== CHLD Magnesium chelatase subunit D, chloroplast precursor___(1 of 1) K03404 - magnesium chelatase subunit D (chlD, bchD), Chlamydomonas reinhardtii [CHLRE_05g242000v5] ==

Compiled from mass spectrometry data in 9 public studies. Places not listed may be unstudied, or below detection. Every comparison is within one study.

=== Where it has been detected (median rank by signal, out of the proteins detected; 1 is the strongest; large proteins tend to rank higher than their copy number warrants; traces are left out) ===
- cultured cells: #580 of 1900 (8 studies, middle half 460 to 690)

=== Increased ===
- Chlamydomonas reinhardtii cells grown photoautotrophically in TP medium (strains CC-124, CC-125 and CC-4375 IFT46::YFP); high light for 24 h vs normal light: 2.1× (n=12)

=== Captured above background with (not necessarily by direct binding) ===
- anti-HA pull-downs from Chlamydomonas reinhardtii cells; HA-tagged uS3 pull-down (chloramphenicol) vs wild-type untagged control pull-down: 21× (n=3)